**HPS3, BLOC-2 complex member HPS3, Homo sapiens [Q969F9]**

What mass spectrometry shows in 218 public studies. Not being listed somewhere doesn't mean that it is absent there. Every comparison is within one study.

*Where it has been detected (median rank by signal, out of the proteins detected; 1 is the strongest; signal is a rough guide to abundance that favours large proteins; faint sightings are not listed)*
- OCI-AML3 cells | #460 of 4100 (1 study)
- PEO1 cells | #600 of 6300 (1 study)
- renal proximal tubular epithelial cells | #1400 of 7500 (1 study)
- renal proximal tubular epithelial cells (Homo sapiens with BK polyomavirus) | #1500 of 7500 (1 study)
- THP-1 macrophages (Homo sapiens with Vaccinia virus) | #1900 of 7200 (1 study)
- urothelial cells | #2200 of 7500 (1 study)
- urothelial cells (Homo sapiens with BK polyomavirus) | #2200 of 7500 (1 study)
- A549 cells (Homo sapiens with Simian adenovirus Y25 with Severe acute respiratory syndrome coronavirus 2) | #2100 of 6400 (1 study)
- MRC-5 cells (Homo sapiens with Simian adenovirus Y25 with Severe acute respiratory syndrome coronavirus 2) | #2100 of 5900 (1 study)
- bone marrow mesenchymal stem cells | #2300 of 7100 (1 study)
- ovarian clear cell carcinoma cells | #2200 of 6100 (1 study)
- NCI-H292 cells | #2300 of 6000 (1 study)
- MRC-5 cells | #2300 of 5900 (1 study)
- low-grade serous ovarian cancer cells | #1700 of 3400 (1 study)
- LS174T cells | #2300 of 6000 (1 study)
- MelJuSo cells | #2500 of 6700 (1 study)
- HaCaT cells (Homo sapiens with Human alphaherpesvirus 1) | #2600 of 6600 (1 study)
- D283 Med cells | #3100 of 9600 (1 study)
- HFFF-TERT fibroblasts (Homo sapiens with human cytomegalovirus) | #2400 of 5800 (1 study)
- mesangial cells | #2600 of 6800 (1 study)
- A-498 cells | #2800 of 7400 (1 study)
- retinal pigment epithelium | #2700 of 7100 (1 study)
- kidney tubular epithelial cells | #3100 of 9200 (1 study)
- iPSC-derived microglia | #2700 of 6700 (2 studies, 1600 to 3800)
- lentoid bodies | #3300 of 8700 (1 study)
- TIG-3 cells | #2900 of 6700 (1 study)
- osteoblasts | #3000 of 7100 (1 study)
- RPE-1 cells | #2500 of 4600 (1 study)
- osteosarcoma cells | #3100 of 7100 (1 study)
- SK-MEL-28 cells | #3900 of 11000 (1 study)
- KBM-7 cells | #3200 of 7500 (1 study)
- iPSC-derived macrophages | #3600 of 9100 (1 study)
- SCaBER cells | #2700 of 5400 (1 study)
- A549-ACE2 cells | #3000 of 6300 (1 study)
- A549-ACE2 cells (Homo sapiens with Severe acute respiratory syndrome coronavirus 2) | #3000 of 6300 (1 study)
- MDA-MB-231-LM2 cells | #2900 of 5600 (1 study)
- HFFF-TERT fibroblasts | #3200 of 6900 (2 studies, 2800 to 3600)
- OV81.2 cells | #3300 of 7200 (1 study)
- HFFF-TERT fibroblasts (Homo sapiens with Vaccinia virus) | #3300 of 6900 (2 studies, 2900 to 3600)
- AML cells | #3000 of 5700 (1 study)
- BT-474 cells | #3100 of 6100 (3 studies, 2300 to 6400)
- GAMG cells | #3300 of 7000 (2 studies, 3200 to 3500)
- MEL202 R625G-DEG cells | #3500 of 7900 (1 study)
- HFFF2 cells | #3300 of 6700 (1 study)
- giant cell tumor of bone cells | #3400 of 7000 (1 study)
- NALM-6 cells | #3700 of 8100 (1 study)
- fibroblasts (Homo sapiens with Murine respirovirus) | #3500 of 7300 (1 study)
- PANC-1 cells | #3600 of 7500 (4 studies, 2000 to 5000)
- BT-549 cells | #3600 of 7200 (2 studies, 3100 to 4000)
- U937 cells | #3600 of 7300 (1 study)
- MDA-MB-468 cells | #3800 of 8200 (2 studies, 3000 to 4600)
- A549-hACE2 cells | #3400 of 6700 (1 study)
- NB4 cells | #3300 of 6000 (1 study)
- A549-hACE2 cells (Homo sapiens with Severe acute respiratory syndrome coronavirus 2) | #3500 of 6700 (1 study)
- T47D cells | #3400 of 6200 (2 studies, 3000 to 3800)
- 1321N1 cells | #4500 of 11000 (1 study)
- LS180 cells | #4500 of 11000 (1 study)
- anterior lens capsule | #3200 of 5500 (1 study)
- embryonic stem cells | #4200 of 9300 (2 studies, 4100 to 4300)
- monocyte-derived macrophages | #3400 of 5800 (2 studies, 3300 to 3400)
- MM.1S cells | #3900 of 7600 (2 studies, 3700 to 4000)
- fibroblasts (Homo sapiens with human cytomegalovirus) | #3600 of 6600 (1 study)
- HCT116 cells | #4200 of 8800 (4 studies, 3100 to 5300)
- TEX cells | #3700 of 6800 (1 study)
- LS1034 cells | #4000 of 7900 (1 study)
- SK-BR-3 cells | #3400 of 5600 (1 study)
- cervical squamous cell carcinoma cells | #3600 of 6300 (1 study)
- SUM159PT cells | #3500 of 6000 (4 studies, 2500 to 4400)
- LM3 cells | #3300 of 5300 (1 study)
- MCF-7 cells | #3900 of 7400 (10 studies, middle half 3300 to 4500)
- OPM-2 cells | #4100 of 8100 (1 study)
- PSN1 cells | #4300 of 8900 (1 study)
- HCCLM3 cells | #3500 of 5800 (1 study)
- MDA-MB-231 cells | #3900 of 7300 (8 studies, middle half 3500 to 4600)
- GSC456 glioblastoma stem cells | #3800 of 7000 (1 study)
- LM2 cells | #4000 of 7400 (1 study)
- iPSC-derived retinal pigment epithelium | #4000 of 7600 (1 study)
- lymphoma cell lines | #4400 of 9100 (1 study)
- T24 cells | #4100 of 7700 (2 studies, 2500 to 5700)
- glioblastoma cells | #4300 of 8700 (2 studies, 4300 to 4400)
- Jurkat cells | #4200 of 8100 (4 studies, 1800 to 5900)
- A549 cells | #4000 of 7300 (15 studies, middle half 3700 to 4400)
- induced pluripotent stem cells | #4200 of 7900 (6 studies, 3600 to 5400)
- synovial membrane | #3900 of 7000 (1 study)
- PC-3 cells | #4300 of 8300 (2 studies, 4100 to 4500)
- foreskin fibroblasts | #4000 of 7200 (1 study)
- HL-60 cells | #3500 of 5600 (2 studies, 3300 to 3800)
- iPSC-derived cardiomyocytes | #3700 of 6200 (3 studies, 1800 to 7700)
- U-87 MG cells | #4200 of 7900 (2 studies, 3800 to 4600)
- HaCaT cells | #4300 of 8400 (3 studies, 2300 to 6500)
- SH-SY5Y cells | #4600 of 9400 (4 studies, 3600 to 6400)
- fibroblasts | #4000 of 7000 (2 studies, 3700 to 4300)
- MAST109 cells | #4500 of 8700 (1 study)
- K562 cells | #4300 of 8100 (3 studies, 3500 to 4500)
- OCI-Ly1 cells | #4300 of 7900 (1 study)
- JJN-3 cells | #4400 of 8400 (1 study)
- U251 cells | #3600 of 5400 (1 study)
- microglia | #4200 of 7200 (1 study)
- HFFF2 cells (Homo sapiens with Human betaherpesvirus 5) | #4000 of 6800 (1 study)
- hTERT RPE-1 cells | #4300 of 7800 (2 studies, 4100 to 4500)
- patient-derived tumoroids | #4000 of 6600 (1 study)
- Mast97 cells | #4600 of 8700 (1 study)
- MFM223 and MDA-MB-231 cells | #4100 of 6900 (1 study)
- MIA PaCa-2 cells | #4100 of 6800 (5 studies, 3600 to 5200)
- cholangiocytes | #4300 of 7500 (1 study)
- HFFF-TERT fibroblasts (Homo sapiens with Human betaherpesvirus 5) | #4200 of 7000 (2 studies, 3400 to 4900)
- SNU-C5 cells (Homo sapiens with Escherichia coli) | #4800 of 9100 (1 study)
- A549 cells (Homo sapiens with Influenza A virus) | #4700 of 8800 (2 studies, 4500 to 4900)
- bone marrow mesenchymal stromal cells | #3900 of 5800 (1 study)
- LNCaP cells | #4400 of 7600 (2 studies)
- HT-1080 cells | #4700 of 8500 (2 studies, 4300 to 5000)
- SNU-C5 cells | #4600 of 8000 (1 study)
- BJ-5ta cells | #4100 of 6400 (1 study)
- HEK293T cells | #4700 of 8500 (6 studies, 1600 to 6400)
- K029A cells | #4200 of 6600 (1 study)
- LNCaP AI cells | #4200 of 6700 (1 study)
- Calu-3 cells (Homo sapiens with Severe acute respiratory syndrome coronavirus 2) | #4500 of 7500 (2 studies, 3900 to 5000)
- ARPE-19 cells | #4700 of 8300 (1 study)
- RKO cells | #4400 of 7200 (2 studies, 4200 to 4600)
- synovial fibroblasts | #4000 of 6000 (1 study)
- SKOV3-IP1 cells | #4100 of 6300 (1 study)
- Mono-Mac-6 cells | #4000 of 6000 (1 study)
- Huh7 cells | #4400 of 7200 (3 studies, 3600 to 4900)
- HMy2.C1R cells | #4600 of 7700 (1 study)
- NCI-H929 cells | #4800 of 8500 (1 study)
- LP-1 cells | #4800 of 8100 (1 study)
- ovarian tumor | #5100 of 8900 (1 study)
- H441 cells | #4700 of 7600 (1 study)
- SW620 cells | #4400 of 6500 (1 study)
- 22Rv1 cells | #4600 of 7300 (1 study)
- IMR-90 cells | #4700 of 7500 (1 study)
- KCNR cells | #5100 of 8700 (1 study)
- lung | #4800 of 7800 (2 studies, 3200 to 6400)
- NB1 cells | #5000 of 8300 (2 studies, 3700 to 6400)
- 1BR3-hTERT cells | #4700 of 7400 (1 study)
- valve interstitial cells | #4800 of 7600 (1 study)
- MV4-11 cells | #4700 of 7400 (3 studies, 3900 to 5800)
- QBI-293 cells | #4600 of 7000 (1 study)
- embryoid bodies | #4700 of 7200 (1 study)
- cultured breast cell line | #4700 of 6900 (1 study)
- HT-29 cells | #5300 of 9100 (3 studies, 3700 to 5900)
- HEK293 cells | #5200 of 8700 (9 studies, middle half 4700 to 5500)
- SNU-423 cells | #4600 of 6600 (1 study)
- prostate cancer cells | #5600 of 9600 (1 study)
- SW480 cells | #5300 of 8800 (2 studies, 5300 to 5400)
- pancreatic cancer cells | #4800 of 7000 (2 studies, 4300 to 5200)
- U2OS cells | #4800 of 7000 (2 studies, 4500 to 5100)
- SaOS-2 cells | #4800 of 7000 (1 study)
- HMC3 cells | #5200 of 8200 (1 study)
- CD34+ hematopoietic stem/progenitor cells | #4800 of 7000 (1 study)
- HepG2 cells | #5300 of 8400 (4 studies, 5000 to 6600)
- MCF10A cells | #5000 of 7400 (3 studies, 3200 to 6100)
- OVCAR-3 cells | #5400 of 8700 (2 studies, 5000 to 5900)
- MCF7 and T47D cells | #5000 of 7400 (1 study)
- placenta barrier model | #4900 of 7000 (1 study)
- KYSE-270 cells | #5300 of 8300 (1 study)
- OV231 cells | #5000 of 7200 (1 study)
- A431 cells | #5300 of 7900 (1 study)
- mesenchymal stem cells | #5200 of 7500 (1 study)
- melanoma cells | #5200 of 7400 (1 study)
- SW1463 cells | #5600 of 8600 (1 study)
- HAP1 cells | #5500 of 8100 (4 studies, 5000 to 5800)
- trophectoderm-like cells | #5800 of 8600 (1 study)
- COR-L24 cells | #5700 of 8500 (1 study)
- BT-20 cells | #5600 of 8100 (1 study)
- NCI-H660 cells | #6100 of 9500 (1 study)
- HEK293 Flp-In cells | #5800 of 8400 (1 study)
- A375 cells | #6000 of 9000 (1 study)

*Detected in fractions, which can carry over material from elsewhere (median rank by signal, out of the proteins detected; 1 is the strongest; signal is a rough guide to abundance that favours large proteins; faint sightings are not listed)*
- fibroblasts, cytosol (Homo sapiens with Murine respirovirus) | #1700 of 5900 (1 study)
- fibroblasts, cytosol | #1800 of 6100 (1 study)

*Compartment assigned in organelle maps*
- nucleus (UniProt gives cytoplasm and cytosol) | U2OS cells, CFBE41o- cells
- cytosol | NCI-H1975 cells, NCI-H2009 cells, HEK293 cells
- cytosol, including cytoskeleton | HCC827 cells, MCF7 cells

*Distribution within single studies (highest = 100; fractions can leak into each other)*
- kidney cancer cell lines 100, pleura cancer cell lines 91, skin cancer cell lines 75, thyroid cancer cells 68, down to bone cancer cell lines 31
- CAL-33 cells 100, SK-N-AS cells 77, HEK293T cells 51, Jurkat cells 48
- RPE1 cells 100, HEK293T cells 66, HCT116 cells 60, U2OS cells 31
- PANC-1 cells 100, MIA PaCa-2 cells 30, Panc 10.05 cells 23, HPAC cells 17, down to SW1990 cells 11

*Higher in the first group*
- 22Rv1 prostate cancer cells vs benign RWPE-1 cells, both in MEM — human 22Rv1 prostate cancer cells vs human RWPE-1 benign prostate epithelial cells — 1.6-fold (n=3)
- SARS-CoV-2 infection (24 h) vs mock — human Calu-3 cells — 1.4-fold (n=3)
- induced hepatocytes vs iPSCs, both control — induced hepatocytes differentiated from human iPSCs in culture vs human induced pluripotent stem cells — 1.9-fold (n=5)
- LNCaP prostate cancer cells vs benign RWPE-1 cells, both in MEM — human LNCaP prostate cancer cells vs human RWPE-1 benign prostate epithelial cells — 1.5-fold (n=3)
- PC3 prostate cancer cells vs benign RWPE-1 cells, both in MEM — human PC3 prostate cancer cells vs human RWPE-1 benign prostate epithelial cells — 2.3-fold (n=3)
- enlarged cells vs contact-inhibited cells, both in palbociclib for 6 days — human RPE1 cells arrested in G1 with palbociclib — 1.3-fold (n=3)
- 2% DMSO vs N2B27 medium without DMSO — human naive pluripotent stem cells differentiated in 2D culture toward trophectoderm — 1.5-fold

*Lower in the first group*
- PR8 wild-type influenza A virus infection vs mock — human A549 cells — 1.8-fold (n=6)
- PR8 virus with NS1 F103/M106 infection vs mock — human A549 cells — 1.5-fold (n=6)
- doxycycline-induced EWSR1-FLI1 knockdown vs untreated — human A673 Ewing sarcoma cells with doxycycline-inducible EWSR1-FLI1 shRNA — 1.5-fold (n=3)
- EBV infection (2 days) vs uninfected — primary B cells isolated from human peripheral blood and cultured — 1.5-fold (n=3)
- cortical organoids (IDMA medium) vs undifferentiated iPSCs — 10-week cortical organoids differentiated from human induced pluripotent stem cells vs human induced pluripotent stem cells (UCLiOO017-A-1 line) — quantified only in iPSC (n=3)
- covalent PIN1 inhibitor CL41 vs DMSO — cultured human cells — 1.4-fold (n=2)
- embryoid bodies vs iPSCs — embryoid bodies differentiated from human hi12 iPSCs vs human hi12 induced pluripotent stem cells — 1.5-fold (n=3)
- chronic heat stress 39 °C for 1 day vs 37 °C, Hsp90α knockout — human HEK293T cells — 1.9-fold (n=3)
- chronic heat stress 39 °C for 4 days vs 37 °C, Hsp90α knockout — human HEK293T cells — 1.7-fold (n=3)
- MVA infection (12 h) vs mock-infected — human HFFF-TERT telomerase-immortalised foreskin fibroblasts — 1.3-fold (n=2)
- MVA infection (18 h) vs mock-infected — human HFFF-TERT telomerase-immortalised foreskin fibroblasts — 1.3-fold (n=2)
- DMAG-17 (3 days) vs untreated — proliferative early-passage human IMR90 lung fibroblasts — 6.4-fold (n=3)
- Ngn2-induced neurons (18 days) vs hiPSCs — human hiPSC-derived Ngn2-induced neurons vs human hiPSCs — 4.5-fold (n=2)
- day 7 of neuronal induction vs undifferentiated iPSCs — human iPSC-derived cells carrying doxycycline-inducible NGN2, cultured feeder-free — 1.9-fold (n=3)
- day 14 of neuronal induction vs undifferentiated iPSCs — human iPSC-derived cells carrying doxycycline-inducible NGN2, cultured feeder-free — 1.8-fold (n=3)
- day 7 of neuronal differentiation vs undifferentiated iPSCs — human KOLF2.1J iPSCs differentiated into neurons in culture — 2.2-fold (n=5)
- day 10 of neuronal differentiation vs undifferentiated iPSCs — human KOLF2.1J iPSCs differentiated into neurons in culture — 2.8-fold (n=5)
- day 14 of neuronal differentiation vs undifferentiated iPSCs — human KOLF2.1J iPSCs differentiated into neurons in culture — 2.3-fold (n=5)
- day 21 of neuronal differentiation vs undifferentiated iPSCs — human KOLF2.1J iPSCs differentiated into neurons in culture — 3.6-fold (n=5)
- day 5 vs day 0 of doxycycline-induced NGN3 differentiation — human NGN3-inducible iPSC-derived neurons (NGN3m line) differentiated in culture — quantified only in Day 0 (n=3)
- day 5 vs day 3 of doxycycline-induced NGN3 differentiation — human NGN3-inducible iPSC-derived neurons (NGN3m line) differentiated in culture — quantified only in Day 3 (n=3)
- day 4 of differentiation vs day 0 iPSCs — human Ff-I01 iPSCs differentiated into hepatocyte-like cells in 2D culture — 1.9-fold (n=2)
- day 7 of differentiation vs day 0 iPSCs — human Ff-I01 iPSCs differentiated into hepatocyte-like cells in 2D culture — 1.6-fold (n=3)
- chronic BRAF-inhibitor resistant vs parental, both DMSO-treated — human K029A melanoma cells — 4.7-fold (n=3)
- differentiation day 3 (72 h) vs proliferating myoblasts (day -1) — immortalized human KM155C25 skeletal muscle satellite cells — 1.3-fold (n=3)
- differentiation day 4 (96 h) vs proliferating myoblasts (day -1) — immortalized human KM155C25 skeletal muscle satellite cells — 1.4-fold (n=3)
- MALAT1 knockdown vs negative control — human LM3 hepatocellular carcinoma cells — 1.6-fold (n=3)
- compound T (48 h) vs DMSO — human LNCaP cells — 1.6-fold (n=3)
- doxycycline-induced EWSR1-FLI1 knockdown vs untreated — human MHH-ES-1 Ewing sarcoma cells with doxycycline-inducible EWSR1-FLI1 shRNA — 2.3-fold (n=3)
- E14 (1 µM, 18 h) vs DMSO — human MM.1S multiple myeloma cells — 1.7-fold (n=4)
- CAF-induced MDSC vs immature dendritic cells — monocyte-derived myeloid cells from healthy human blood donors — 1.7-fold (n=3)
- IFN-γ (24 h) vs no IFN-γ, both with negative control siRNA — human NCI-H1944 lung adenocarcinoma cells — 1.5-fold (n=3)
- IFN-γ (48 h) vs no IFN-γ, both with negative control siRNA — human NCI-H1944 lung adenocarcinoma cells — 1.4-fold (n=3)
- IFN-γ (24 h) vs no IFN-γ, both with PTP4A1 siRNA — human NCI-H1944 lung adenocarcinoma cells — 1.5-fold (n=3)
- vvDD-IL2 vaccinia virus infection vs mock — human PANC-1 pancreatic carcinoma cells — 1.4-fold (n=4)
- compound T (48 h) vs DMSO — human PC3 cells — 2.2-fold (n=3)
- doxycycline-induced EWSR1-FLI1 knockdown vs untreated — human SK-ES-1 Ewing sarcoma cells with doxycycline-inducible EWSR1-FLI1 shRNA — 1.6-fold (n=3)
- 500 nM decitabine vs untreated — human SKOV3-IP1 ovarian cancer cells — 1.9-fold (n=3)
- temozolomide for 6 days vs untreated — human U251 glioblastoma cells under continuous temozolomide treatment — 1.5-fold (n=5)

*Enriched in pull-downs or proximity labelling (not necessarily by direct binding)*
- FLAG-GABARAPL1 pull-down vs control — anti-FLAG pull-downs from human HEK293T cells — quantified only in GABARAPL1 WT (n=2)

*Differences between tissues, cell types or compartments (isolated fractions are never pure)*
- late vs early endosomes, infected without amphotericin B — Homo sapiens A549 cells — 1.7-fold higher (n=3)
- nucleus vs cytosol, resting cells — Homo sapiens CD4+ T cells — 3.1-fold lower (n=3)
- membrane/organelle fraction vs cytosol, resting cells — Homo sapiens CD4+ T cells — 2.2-fold lower (n=3)

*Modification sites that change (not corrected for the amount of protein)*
- S325 phosphorylation (Q969F9): 30 min anti-IgM stimulation vs unstimulated, both with DMSO solvent — human BL-2 Burkitt lymphoma cells — 1.5-fold higher (n=2)
- S462 phosphorylation (Q969F9): vvDD-IL2 vaccinia virus infection vs mock — human PANC-1 pancreatic carcinoma cells — 1.4-fold lower (n=4)